Arabidopsis thaliana RS2Z33 (Serine/arginine-rich splicing factor RS2Z33)

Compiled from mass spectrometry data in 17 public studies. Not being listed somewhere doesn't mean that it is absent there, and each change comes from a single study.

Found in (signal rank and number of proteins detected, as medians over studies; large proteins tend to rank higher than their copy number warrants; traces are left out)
  seed [#1700 of 7800 (1 study)]
  embryo [#930 of 1900 (1 study)]
  whole plant [#2000 of 8500 (2 studies, 1700 to 2300)]
  root [#1700 of 4800 (3 studies, 700 to 2500)]
  seedling [#2600 of 6200 (4 studies, 1900 to 3900)]

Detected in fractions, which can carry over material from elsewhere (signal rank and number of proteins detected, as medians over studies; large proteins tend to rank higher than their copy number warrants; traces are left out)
  cultured cells, clathrin-coated vesicles [#670 of 3400 (1 study)]
  inflorescence, nuclei-enriched extract [#920 of 3200 (1 study)]

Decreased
  imbibed (48 h) vs after-ripened seeds, monosomal fraction — seeds of Arabidopsis thaliana accession Col-0 — 4.7x (n=3)
  nitrogen starvation vs control with nitrogen — Arabidopsis thaliana Col-0 plants — 7x (n=4)
  nitrogen starvation vs control with nitrogen, in atg5 knockout — Arabidopsis thaliana plants — 15x (n=4)
  nitrogen starvation vs control with nitrogen, in atg7 knockout — Arabidopsis thaliana plants — 21x (n=4)
  nitrogen starvation vs control with nitrogen, in atg8 nine-gene mutant — Arabidopsis thaliana plants — 14x (n=4)

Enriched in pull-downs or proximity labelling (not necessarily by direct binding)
  AtGRP7 RNA-bait pull-down vs empty beads — pull-downs with beads from nucleoplasmic protein extract of Arabidopsis thaliana — 3.6x (n=4)
  ACINUS-TurboID vs TurboID-YFP control — streptavidin pull-downs from 10-day-old Arabidopsis thaliana seedlings — 6.6x (n=3)
  PININ-TurboID vs TurboID-YFP control — streptavidin pull-downs from 10-day-old Arabidopsis thaliana seedlings — 3.7x (n=3)
  SR45-TurboID vs TurboID-YFP control — streptavidin pull-downs from 10-day-old Arabidopsis thaliana seedlings — 5.2x (n=3)

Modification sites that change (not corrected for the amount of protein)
  S174 and/or S176 phosphorylation (Q8VYA5): phosphate vs phosphite — Arabidopsis thaliana suspension cell cultures — 7x lower (n=3)
  S211 and/or S219 phosphorylation (Q8VYA5): phosphite vs phosphate-starved — Arabidopsis thaliana suspension cell cultures — 2.3x lower (n=3)
  S211 and/or S219 phosphorylation (Q8VYA5): phosphate vs phosphite — Arabidopsis thaliana suspension cell cultures — 2.6x higher (n=3)
  S253 phosphorylation (Q8VYA5): phosphite vs phosphate-starved — Arabidopsis thaliana suspension cell cultures — 2.3x higher (n=3)
  S253 phosphorylation (Q8VYA5): phosphate vs phosphite — Arabidopsis thaliana suspension cell cultures — 6.3x lower (n=3)
  S256 phosphorylation (Q8VYA5): phosphate vs phosphate-starved — Arabidopsis thaliana suspension cell cultures — 3.1x lower (n=4)
  S256 phosphorylation (Q8VYA5): phosphite vs phosphate-starved — Arabidopsis thaliana suspension cell cultures — 3x higher (n=3)
  S256 phosphorylation (Q8VYA5): phosphate vs phosphite — Arabidopsis thaliana suspension cell cultures — 10x lower (n=3)
  S271 phosphorylation (Q8VYA5): phosphate vs phosphate-starved — Arabidopsis thaliana suspension cell cultures — 6.2x lower (n=4)
  S271 phosphorylation (Q8VYA5): phosphate vs phosphite — Arabidopsis thaliana suspension cell cultures — 16x lower (n=3)